== Pseudomonas putida PP_2197 – Lipoprotein [Q88KU2] ==

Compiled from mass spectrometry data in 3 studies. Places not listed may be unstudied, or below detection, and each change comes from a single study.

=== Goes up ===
* Pseudomonas putida KT2440 engineered strain 2595; 24 h vs 8 h in tubes: quantified only in tube 24 h (n=3)

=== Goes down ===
* engineered Pseudomonas putida KT2440 strain grown in M9 minimal medium; p-coumarate added to D-alanine and L-malate vs D-alanine and L-malate alone: quantified only in alanine + malate (n=3)
* Pseudomonas putida KT2440 cells; 50 uM PQQ vs DMSO, start-phase culture: 2.3× (n=4)